Gallus gallus WNK1 (Non-specific serine/threonine protein kinase)

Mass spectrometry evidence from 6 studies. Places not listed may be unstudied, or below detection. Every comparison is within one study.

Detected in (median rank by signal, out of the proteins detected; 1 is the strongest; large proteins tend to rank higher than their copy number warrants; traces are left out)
* bursa of Fabricius (Gallus gallus with Reticuloendotheliosis virus)	no. 1800 of 5600 (1 study)
* midbrain	no. 2400 of 5800 (1 study)
* brain	no. 2600 of 6300 (1 study)
* liver	no. 3200 of 5300 (1 study)
* chondrogenic micromass culture	no. 3400 of 5900 (1 study)

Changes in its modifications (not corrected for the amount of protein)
* S51+S56 phosphorylation (A0A3Q3A8W8): 4 h incubation at 37.8 °C vs diapause — chicken embryos (blastoderm) — 1.3x lower (n=3)